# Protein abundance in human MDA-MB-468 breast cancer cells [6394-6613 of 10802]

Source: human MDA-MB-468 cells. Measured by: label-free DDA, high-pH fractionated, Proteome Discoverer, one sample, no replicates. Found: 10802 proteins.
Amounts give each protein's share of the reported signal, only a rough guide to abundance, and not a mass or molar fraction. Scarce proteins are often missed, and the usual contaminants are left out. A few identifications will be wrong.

gene,protein_name,share (ppm)
WEE1,Wee1-like protein kinase,7.3
UCK1,Uridine-cytidine kinase 1,7.3
TANGO6,Transport and Golgi organization protein 6 homolog,7.3
SGSM3,Small G protein signaling modulator 3,7.3
CRPPA,D-ribitol-5-phosphate cytidylyltransferase,7.3
MED30,Mediator of RNA polymerase II transcription subunit 30,7.3
CARD19,Caspase recruitment domain-containing protein 19,7.3
NUMBL,Numb-like protein,7.3
GPAT3,Glycerol-3-phosphate acyltransferase 3,7.3
ELAVL2,ELAV-like protein 2,7.2
DEPDC5,GATOR1 complex protein DEPDC5,7.2
CERS4,Ceramide synthase 4,7.2
KCNAB2,Voltage-gated potassium channel subunit beta-2,7.2
SPICE1,Spindle and centriole-associated protein 1,7.2
MUC2,Mucin-2,7.2
KAT2A,Histone acetyltransferase KAT2A,7.2
MEX3A,RNA-binding protein MEX3A,7.2
PCTP,Phosphatidylcholine transfer protein,7.2
COMMD10,COMM domain-containing protein 10,7.2
ANO8,Anoctamin-8,7.2
PHF1,PHD finger protein 1,7.2
FSD1,Fibronectin type III and SPRY domain-containing protein 1,7.2
SKA2,Spindle and kinetochore-associated protein 2,7.2
KIF7,Kinesin-like protein KIF7,7.2
GEN1,Flap endonuclease GEN homolog 1,7.2
C2orf69,Mitochondrial protein C2orf69,7.2
F3,Tissue factor,7.2
RUFY2,RUN and FYVE domain-containing protein 2,7.2
NFKBIL1,NF-kappa-B inhibitor-like protein 1,7.2
ARHGAP26,Rho GTPase-activating protein 26,7.2
PLEKHM2,Pleckstrin homology domain-containing family M member 2,7.2
GAS2L1,GAS2-like protein 1,7.1
DGKH,Diacylglycerol kinase eta,7.1
FEM1B,Protein fem-1 homolog B,7.1
BICRA,BRD4-interacting chromatin-remodeling complex-associated protein,7.1
PPIP5K1,Inositol hexakisphosphate and diphosphoinositol-pentakisphosphate kinase 1,7.1
TXNL4A,Thioredoxin-like protein 4A,7.1
SMIM20,Small integral membrane protein 20,7.1
ZNF146,Zinc finger protein OZF,7.1
COX7A2L,"Cytochrome c oxidase subunit 7A2-like, mitochondrial",7.1
USP13,Ubiquitin carboxyl-terminal hydrolase 13,7.1
IFIT1,Antiviral innate immune response effector IFIT1,7.1
SSH2,Protein phosphatase Slingshot homolog 2,7.1
SLC39A14,Metal cation symporter ZIP14,7.1
MICAL2,[F-actin]-monooxygenase MICAL2,7.1
RAB2B,Ras-related protein Rab-2B,7.1
RNFT1,E3 ubiquitin-protein ligase RNFT1,7.1
GAB1,GRB2-associated-binding protein 1,7.1
POT1,Protection of telomeres protein 1,7
LY6D,Lymphocyte antigen 6D,7
NME2,Nucleoside diphosphate kinase B,7
PARD6G,Partitioning defective 6 homolog gamma,7
HERC5,E3 ISG15--protein ligase HERC5,7
SMIM26,Small integral membrane protein 26,7
PLSCR3,Phospholipid scramblase 3,7
SMAP1,Stromal membrane-associated protein 1,7
INPP5A,Inositol polyphosphate-5-phosphatase A,7
OSER1,Oxidative stress-responsive serine-rich protein 1,7
HIRIP3,HIRA-interacting protein 3,7
MAP3K1,Mitogen-activated protein kinase kinase kinase 1,7
RASSF3,Ras association domain-containing protein 3,7
MIGA1,Mitoguardin 1,7
PPP1R14C,Protein phosphatase 1 regulatory subunit 14C,7
CDKN2AIPNL,CDKN2AIP N-terminal-like protein,7
MTFMT,"Methionyl-tRNA formyltransferase, mitochondrial",7
CXorf38,Uncharacterized protein CXorf38,7
USP6NL,USP6 N-terminal-like protein,7
LRIG1,Leucine-rich repeats and immunoglobulin-like domains protein 1,7
HAUS7,HAUS augmin-like complex subunit 7,7
KDM4B,Lysine-specific demethylase 4B,7
ZNF646,Zinc finger protein 646,7
NANP,N-acylneuraminate-9-phosphatase,6.9
POC1A,POC1 centriolar protein homolog A,6.9
TADA2B,Transcriptional adapter 2-beta,6.9
CEP120,Centrosomal protein of 120 kDa,6.9
CAV2,Caveolin-2,6.9
ATG101,Autophagy-related protein 101,6.9
MLANA,Melanoma antigen recognized by T-cells 1,6.9
FAM221A,Protein FAM221A,6.9
HPS5,BLOC-2 complex member HPS5,6.9
SGF29,SAGA-associated factor 29,6.9
PLEKHA2,Pleckstrin homology domain-containing family A member 2,6.9
MINDY1,Ubiquitin carboxyl-terminal hydrolase MINDY-1,6.9
TMEM131L,Transmembrane protein 131-like,6.9
COA4,"Cytochrome c oxidase assembly factor 4 homolog, mitochondrial",6.9
PTER,N-acetyltaurine hydrolase,6.9
RWDD2B,RWD domain-containing protein 2B,6.9
TFAP4,Transcription factor AP-4,6.9
YAE1,Protein YAE1 homolog,6.9
UBE2B,Ubiquitin-conjugating enzyme E2 B,6.9
EPC1,Enhancer of polycomb homolog 1,6.9
DCAKD,Dephospho-CoA kinase domain-containing protein,6.9
TBC1D7,TBC1 domain family member 7,6.9
CHCHD5,Coiled-coil-helix-coiled-coil-helix domain-containing protein 5,6.9
PECR,Peroxisomal trans-2-enoyl-CoA reductase,6.8
TBC1D32,Protein broad-minded,6.8
TBP,TATA-box-binding protein,6.8
CENPN,Centromere protein N,6.8
FRMD3,FERM domain-containing protein 3,6.8
MCC,Colorectal mutant cancer protein,6.8
BACH1,Transcription regulator protein BACH1,6.8
TAF9B,Transcription initiation factor TFIID subunit 9B,6.8
SREBF2,Sterol regulatory element-binding protein 2,6.8
ERG28,Ergosterol biosynthetic protein 28 homolog,6.8
HES1,Transcription factor HES-1,6.8
EPB41L4B,Band 4.1-like protein 4B,6.8
LIMK1,LIM domain kinase 1,6.8
MRPS18C,Small ribosomal subunit protein bS18m,6.8
UTP23,rRNA-processing protein UTP23 homolog,6.8
LIN54,Protein lin-54 homolog,6.8
MSRB2,"Methionine-R-sulfoxide reductase B2, mitochondrial",6.8
NAGLU,Alpha-N-acetylglucosaminidase,6.8
RAB3IL1,Guanine nucleotide exchange factor for Rab-3A,6.8
YBEY,Endoribonuclease YbeY,6.8
MAST2,Microtubule-associated serine/threonine-protein kinase 2,6.8
SFRP1,Secreted frizzled-related protein 1,6.8
ITM2B,Integral membrane protein 2B,6.8
DENND3,DENN domain-containing protein 3,6.8
ZNF524,Zinc finger protein 524,6.7
ICE2,Little elongation complex subunit 2,6.7
LATS1,Serine/threonine-protein kinase LATS1,6.7
SMAD1,Mothers against decapentaplegic homolog 1,6.7
XYLB,Xylulose kinase,6.7
PCK1,"Phosphoenolpyruvate carboxykinase, cytosolic [GTP]",6.7
IFT56,Intraflagellar transport protein 56,6.7
XRCC3,DNA repair protein XRCC3,6.7
RAD51,DNA repair protein RAD51 homolog 1,6.7
KANSL1,KAT8 regulatory NSL complex subunit 1,6.7
DERL2,Derlin-2,6.7
TNFAIP3,Tumor necrosis factor alpha-induced protein 3,6.7
AURKAIP1,Small ribosomal subunit protein mS38,6.7
RNF181,E3 ubiquitin-protein ligase RNF181,6.7
ZNF428,Zinc finger protein 428,6.7
RBBP8,DNA endonuclease RBBP8,6.7
DCP2,m7GpppN-mRNA hydrolase,6.7
GTPBP6,Putative GTP-binding protein 6,6.7
ME3,"NADP-dependent malic enzyme, mitochondrial",6.7
TVP23B,Golgi apparatus membrane protein TVP23 homolog B,6.7
IL16,Pro-interleukin-16,6.7
RNF5,E3 ubiquitin-protein ligase RNF5,6.7
RCHY1,RING finger and CHY zinc finger domain-containing protein 1,6.7
C18orf21,UPF0711 protein C18orf21,6.6
ADD2,Beta-adducin,6.6
TUFT1,Tuftelin,6.6
RLIM,E3 ubiquitin-protein ligase RLIM,6.6
HSCB,Iron-sulfur cluster co-chaperone protein HscB,6.6
GFOD1,Glucose-fructose oxidoreductase domain-containing protein 1,6.6
RAB19,Ras-related protein Rab-19,6.6
GDPD1,Lysophospholipase D GDPD1,6.6
FAM83G,Protein FAM83G,6.6
ERICH1,Glutamate-rich protein 1,6.6
PDRG1,p53 and DNA damage-regulated protein 1,6.6
GALNS,N-acetylgalactosamine-6-sulfatase,6.6
RUSC2,AP-4 complex accessory subunit RUSC2,6.6
STX18,Syntaxin-18,6.6
VRK3,Serine/threonine-protein kinase VRK3,6.6
ATXN1L,Ataxin-1-like,6.6
FERRY3,Ferry endosomal RAB5 effector complex subunit 3,6.6
FAM50B,Protein FAM50B,6.6
KLHL11,Kelch-like protein 11,6.6
PRKAB2,5'-AMP-activated protein kinase subunit beta-2,6.6
PIP4K2B,Phosphatidylinositol 5-phosphate 4-kinase type-2 beta,6.6
IFT20,Intraflagellar transport protein 20 homolog,6.6
MALSU1,Mitochondrial assembly of ribosomal large subunit protein 1,6.6
STAT5B,Signal transducer and activator of transcription 5B,6.6
BBOX1,Gamma-butyrobetaine dioxygenase,6.6
ZBED4,Zinc finger BED domain-containing protein 4,6.6
RCAN1,Calcipressin-1,6.6
PROSER1,Proline and serine-rich protein 1,6.6
NET1,Neuroepithelial cell-transforming gene 1 protein,6.6
SSH1,Protein phosphatase Slingshot homolog 1,6.6
MARCHF6,E3 ubiquitin-protein ligase MARCHF6,6.6
MRPL55,Large ribosomal subunit protein mL55,6.5
GEM,GTP-binding protein GEM,6.5
GPSM2,G-protein-signaling modulator 2,6.5
XPA,DNA repair protein complementing XP-A cells,6.5
ALDH1L1,Cytosolic 10-formyltetrahydrofolate dehydrogenase,6.5
CCM2,Cerebral cavernous malformations 2 protein,6.5
TUBB2B,Tubulin beta-2B chain,6.5
CTNNBIP1,Beta-catenin-interacting protein 1,6.5
PLXNB3,Plexin-B3,6.5
PGAP1,GPI inositol-deacylase,6.5
PRKCE,Protein kinase C epsilon type,6.5
PLXNB1,Plexin-B1,6.5
INO80E,INO80 complex subunit E,6.5
LYSMD2,LysM and putative peptidoglycan-binding domain-containing protein 2,6.5
CMPK2,"UMP-CMP kinase 2, mitochondrial",6.5
NIN,Ninein,6.5
ARHGEF39,Rho guanine nucleotide exchange factor 39,6.5
SLC31A1,High affinity copper uptake protein 1,6.5
FKBP7,Peptidyl-prolyl cis-trans isomerase FKBP7,6.5
FBXO42,F-box only protein 42,6.5
REEP1,Receptor expression-enhancing protein 1,6.5
ING1,Inhibitor of growth protein 1,6.5
RELN,Reelin,6.5
PLEKHN1,Pleckstrin homology domain-containing family N member 1,6.5
RBM23,Probable RNA-binding protein 23,6.5
HDGFL3,Hepatoma-derived growth factor-related protein 3,6.5
GLCE,D-glucuronyl C5-epimerase,6.5
POP5,Ribonuclease P/MRP protein subunit POP5,6.4
TTC3,E3 ubiquitin-protein ligase TTC3,6.4
WRAP53,Telomerase Cajal body protein 1,6.4
TSR2,Pre-rRNA-processing protein TSR2 homolog,6.4
PGM5,Phosphoglucomutase-like protein 5,6.4
MRPL54,Large ribosomal subunit protein mL54,6.4
ZNF8,Zinc finger protein 8,6.4
POU2F1,"POU domain, class 2, transcription factor 1",6.4
SHARPIN,Sharpin,6.4
GALM,Galactose mutarotase,6.4
PAM,Peptidyl-glycine alpha-amidating monooxygenase,6.4
WDSUB1,"WD repeat, SAM and U-box domain-containing protein 1",6.4
UPRT,Uracil phosphoribosyltransferase homolog,6.4
NMRK1,Nicotinamide riboside kinase 1,6.4
THUMPD2,U6 snRNA (guanine-N(2))-methyltransferase THUMPD2,6.4
EXTL3,Exostosin-like 3,6.4
IGFBP2,Insulin-like growth factor-binding protein 2,6.4
RAB11FIP5,Rab11 family-interacting protein 5,6.4
USP40,Ubiquitin carboxyl-terminal hydrolase 40,6.4
MOXD1,DBH-like monooxygenase protein 1,6.3
SESTD1,SEC14 domain and spectrin repeat-containing protein 1,6.3